Saccharomyces cerevisiae HOF1 (Cytokinesis protein 2)

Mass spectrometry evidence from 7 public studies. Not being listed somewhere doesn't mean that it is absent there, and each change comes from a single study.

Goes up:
chromatin fraction of alpha-factor G1-arrested Saccharomyces cerevisiae cells | Zeocin vs untreated, in wild-type cells | 1.4x (n=3)
Saccharomyces cerevisiae BY4741 cells | 2 h glycerol at 37°C vs glucose, wild type | 1.8x (n=4)

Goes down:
Saccharomyces cerevisiae chemostat cultures at dilution rate 0.2 per hour | nitrogen limitation (C/N 50) vs carbon limitation | 1.9x (n=2)

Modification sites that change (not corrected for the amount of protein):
S313 phosphorylation (Q05080): Saccharomyces cerevisiae cells grown in synthetic dextrose complete medium | rim15 deletion vs wild type, both treated with rapamycin for 1 h | 5.4x lower (n=3)
S327 phosphorylation (Q05080): Saccharomyces cerevisiae wild-type cells grown in synthetic dextrose complete medium | nitrogen starvation vs exponential growth, wild type | 2.5x lower (n=6)
S337 phosphorylation (Q05080): Saccharomyces cerevisiae wild-type cells grown in synthetic dextrose complete medium | nitrogen starvation vs exponential growth, wild type | 1.8x lower (n=6)
S366 phosphorylation (Q05080): Saccharomyces cerevisiae cells grown in synthetic dextrose complete medium | rim15 deletion vs wild type, both treated with rapamycin for 1 h | 3.1x lower (n=3)
S370 phosphorylation (Q05080): Saccharomyces cerevisiae cells grown in SD medium | 8 days of starvation vs exponential growth, both untreated | quantified only in exponential untreated (n=3)
S381 phosphorylation (Q05080): Saccharomyces cerevisiae wild-type cells grown in synthetic dextrose complete medium | nitrogen starvation vs exponential growth, wild type | 2.5x lower (n=6)
S421 phosphorylation (Q05080): Saccharomyces cerevisiae cells grown in SD medium | heat shock vs exponential growth, both untreated | 3.2x lower (n=3)
S421 phosphorylation (Q05080): Saccharomyces cerevisiae wild-type cells grown in synthetic dextrose complete medium | nitrogen starvation vs exponential growth, wild type | 1.5x lower (n=6)
S421 phosphorylation (Q05080): Saccharomyces cerevisiae BY4741 cells | starvation vs exponential growth | quantified only in Exponential (n=2)
S478 phosphorylation (Q05080): Saccharomyces cerevisiae cells grown in SD medium | PKA inhibitor vs untreated, in exponential growth | 2.2x lower (n=3)
S478 phosphorylation (Q05080): Saccharomyces cerevisiae cells grown in SD medium | 8 days of starvation vs exponential growth, both untreated | quantified only in exponential untreated (n=3)
S478 phosphorylation (Q05080): Saccharomyces cerevisiae cells grown in SD medium | heat shock vs exponential growth, both untreated | 2x lower (n=3)
S565 phosphorylation (Q05080): Saccharomyces cerevisiae wild-type cells grown in synthetic dextrose complete medium | nitrogen starvation vs exponential growth, wild type | 3.1x lower (n=6)